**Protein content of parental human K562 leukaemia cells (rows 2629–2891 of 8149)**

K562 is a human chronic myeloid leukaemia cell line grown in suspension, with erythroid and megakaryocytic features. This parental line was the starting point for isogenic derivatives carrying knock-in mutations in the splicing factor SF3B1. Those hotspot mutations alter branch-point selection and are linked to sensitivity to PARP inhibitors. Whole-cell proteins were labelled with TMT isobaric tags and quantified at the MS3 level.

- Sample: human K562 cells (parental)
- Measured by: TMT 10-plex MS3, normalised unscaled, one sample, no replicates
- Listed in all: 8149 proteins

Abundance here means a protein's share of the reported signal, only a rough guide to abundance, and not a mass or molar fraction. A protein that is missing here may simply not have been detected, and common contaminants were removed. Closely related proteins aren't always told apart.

2629. AL121594.1  98 ppm
2630. TBC1D13  98 ppm
2631. RAB13  98 ppm
2632. HCLS1  98 ppm
2633. GPAT4  98 ppm
2634. NARS2  98 ppm
2635. SBF1  98 ppm
2636. TMEM43  98 ppm
2637. UBE3C  98 ppm
2638. TAF2  98 ppm
2639. OS9  98 ppm
2640. EML2  98 ppm
2641. DCP2  98 ppm
2642. MRPL49  98 ppm
2643. RSRC2  98 ppm
2644. C11orf98  98 ppm
2645. COX6C  98 ppm
2646. CTDSPL2  97 ppm
2647. LSM14A  97 ppm
2648. BRD2  97 ppm
2649. TIMM9  97 ppm
2650. NECAP2  97 ppm
2651. COG2  97 ppm
2652. CC2D1B  97 ppm
2653. CLSPN  97 ppm
2654. COX6B1  97 ppm
2655. EPN1  97 ppm
2656. IRGQ  97 ppm
2657. PRKCD  97 ppm
2658. TRMT6  97 ppm
2659. DDX55  97 ppm
2660. DCPS  97 ppm
2661. RAD18  97 ppm
2662. QDPR  97 ppm
2663. CDK7  97 ppm
2664. GATA1  97 ppm
2665. GALNT7  97 ppm
2666. LAMB1  97 ppm
2667. PSMB6  97 ppm
2668. NUDCD2  97 ppm
2669. UQCRFS1  97 ppm
2670. MARK3  97 ppm
2671. ARFGAP3  97 ppm
2672. RCN1  97 ppm
2673. ATP2B4  97 ppm
2674. CWF19L2  97 ppm
2675. CCDC25  97 ppm
2676. ZCCHC6  96 ppm
2677. SPG7  96 ppm
2678. CBL  96 ppm
2679. STT3B  96 ppm
2680. IFITM2  96 ppm
2681. FRG1  96 ppm
2682. PRAME  96 ppm
2683. NDUFB11  96 ppm
2684. TNPO2  96 ppm
2685. GUSB  96 ppm
2686. PTER  96 ppm
2687. TYMS  96 ppm
2688. KATNA1  96 ppm
2689. ACAA1  96 ppm
2690. MAPK8  96 ppm
2691. LSM4  96 ppm
2692. HIC2  96 ppm
2693. NFATC3  96 ppm
2694. TRAF2  96 ppm
2695. SDAD1  96 ppm
2696. MED20  96 ppm
2697. GALNT5  96 ppm
2698. VPS8  96 ppm
2699. TUBGCP3  96 ppm
2700. RAI14  95 ppm
2701. NOP16  95 ppm
2702. KNOP1  95 ppm
2703. PRRC2B  95 ppm
2704. FASTKD1  95 ppm
2705. MAIP1  95 ppm
2706. MFN1  95 ppm
2707. ZWILCH  95 ppm
2708. MECP2  95 ppm
2709. HMGN4  95 ppm
2710. RCL1  95 ppm
2711. OTULIN  95 ppm
2712. GLE1  95 ppm
2713. LGALS8  95 ppm
2714. WDR77  95 ppm
2715. TMX2  95 ppm
2716. ABCB7  95 ppm
2717. ABCB8  95 ppm
2718. RTN4IP1  95 ppm
2719. RAC1  95 ppm
2720. P3H1  95 ppm
2721. ESS2  95 ppm
2722. CHUK  95 ppm
2723. POLR3C  95 ppm
2724. NT5C2  94 ppm
2725. TM9SF3  94 ppm
2726. QRICH1  94 ppm
2727. CTSH  94 ppm
2728. TOR4A  94 ppm
2729. ARGLU1  94 ppm
2730. DYNC1LI2  94 ppm
2731. CCDC12  94 ppm
2732. OXSM  94 ppm
2733. ITGAV  94 ppm
2734. PRPSAP1  94 ppm
2735. SMARCD1  94 ppm
2736. TBC1D9B  94 ppm
2737. KDM3A  94 ppm
2738. TM9SF4  94 ppm
2739. TSTA3  94 ppm
2740. NAPRT  94 ppm
2741. HGH1  94 ppm
2742. CCNA2  94 ppm
2743. LANCL2  93 ppm
2744. CD63  93 ppm
2745. PRRC1  93 ppm
2746. VPS26B  93 ppm
2747. PTPN2  93 ppm
2748. MMS22L  93 ppm
2749. AAK1  93 ppm
2750. BCAT2  93 ppm
2751. COG6  93 ppm
2752. SLC25A10  93 ppm
2753. MIPEP  93 ppm
2754. DPYSL2  93 ppm
2755. UBL4A  93 ppm
2756. DMXL2  93 ppm
2757. POLD2  93 ppm
2758. CRTAP  93 ppm
2759. CRYZL1  93 ppm
2760. NDUFB9  92 ppm
2761. PTRH2  92 ppm
2762. NCKAP1L  92 ppm
2763. NUDT12  92 ppm
2764. STX4  92 ppm
2765. PPP1R18  92 ppm
2766. RALA  92 ppm
2767. APAF1  92 ppm
2768. IRAK4  92 ppm
2769. VAMP7  92 ppm
2770. NUMB  92 ppm
2771. MEMO1  92 ppm
2772. ANO10  92 ppm
2773. GENCDS_ENST00000378719.6 septin 8  92 ppm
2774. BAG5  92 ppm
2775. SASS6  92 ppm
2776. EXOSC3  92 ppm
2777. RPLP1  92 ppm
2778. ATL2  92 ppm
2779. CDK9  91 ppm
2780. RIOK3  91 ppm
2781. NDUFS5  91 ppm
2782. DCAF7  91 ppm
2783. HSPB11  91 ppm
2784. SEC61A1  91 ppm
2785. LRRC57  91 ppm
2786. RPA3  91 ppm
2787. PWP1  91 ppm
2788. APMAP  91 ppm
2789. DYNLL2  91 ppm
2790. CBFB  91 ppm
2791. POLG  91 ppm
2792. CHMP5  91 ppm
2793. HAUS4  91 ppm
2794. OARD1  91 ppm
2795. SH3BGRL3  91 ppm
2796. CCNH  91 ppm
2797. AP3M1  91 ppm
2798. REEP5  91 ppm
2799. DBR1  91 ppm
2800. RFESD  90 ppm
2801. NOB1  90 ppm
2802. NUDT3  90 ppm
2803. ATR  90 ppm
2804. GPHN  90 ppm
2805. MRPL58  90 ppm
2806. INF2  90 ppm
2807. DHRS7  90 ppm
2808. NIT2  90 ppm
2809. HDDC2  90 ppm
2810. CHMP7  90 ppm
2811. RECQL5  90 ppm
2812. NOC4L  90 ppm
2813. PUDP  90 ppm
2814. SP100  90 ppm
2815. VPS39  90 ppm
2816. PFKFB4  90 ppm
2817. CHD3  90 ppm
2818. MED16  90 ppm
2819. SRFBP1  90 ppm
2820. JPT1  90 ppm
2821. APOBEC3B  89 ppm
2822. INTS6  89 ppm
2823. VRK2  89 ppm
2824. IKBKG  89 ppm
2825. YOD1  89 ppm
2826. MPI  89 ppm
2827. NDUFA12  89 ppm
2828. FAM162A  89 ppm
2829. TAB1  89 ppm
2830. LANCL1  89 ppm
2831. SMNDC1  89 ppm
2832. ORC1  89 ppm
2833. DLG1  89 ppm
2834. TXNDC17  89 ppm
2835. CISD1  89 ppm
2836. FKBP9  89 ppm
2837. NPC2  89 ppm
2838. GMDS  89 ppm
2839. MRPS26  89 ppm
2840. ASPM  89 ppm
2841. TXNIP  89 ppm
2842. TFB2M  89 ppm
2843. HECTD4  89 ppm
2844. ISOC2  88 ppm
2845. SHCBP1  88 ppm
2846. TAMM41  88 ppm
2847. MORF4L1  88 ppm
2848. SENP1  88 ppm
2849. ENO2  88 ppm
2850. YTHDF3  88 ppm
2851. SCRN3  88 ppm
2852. ASNA1  88 ppm
2853. PCID2  88 ppm
2854. ATG3  88 ppm
2855. ZNF687  88 ppm
2856. POLR3D  88 ppm
2857. VPS41  88 ppm
2858. RRP7A  88 ppm
2859. SMN2  88 ppm
2860. GTPBP10  88 ppm
2861. SYNJ1  88 ppm
2862. STAT5B  88 ppm
2863. PPP4R3B  88 ppm
2864. ANKRD27  88 ppm
2865. MRPS25  88 ppm
2866. MTF2  87 ppm
2867. PRPF38A  87 ppm
2868. CEP97  87 ppm
2869. CYB5R1  87 ppm
2870. ZC3H7B  87 ppm
2871. LUC7L  87 ppm
2872. SNX27  87 ppm
2873. RIDA  87 ppm
2874. ZC3H7A  87 ppm
2875. GALK1  87 ppm
2876. NIPSNAP2  87 ppm
2877. TRIM56  87 ppm
2878. M6PR  87 ppm
2879. ZBTB11  87 ppm
2880. AVL9  87 ppm
2881. GUK1  87 ppm
2882. MNAT1  87 ppm
2883. ATP7A  87 ppm
2884. GATAD2B  87 ppm
2885. HTT  87 ppm
2886. DOCK10  87 ppm
2887. DNMBP  87 ppm
2888. PLXNB2  87 ppm
2889. PIK3CD  87 ppm
2890. NACC1  87 ppm
2891. COQ8A  87 ppm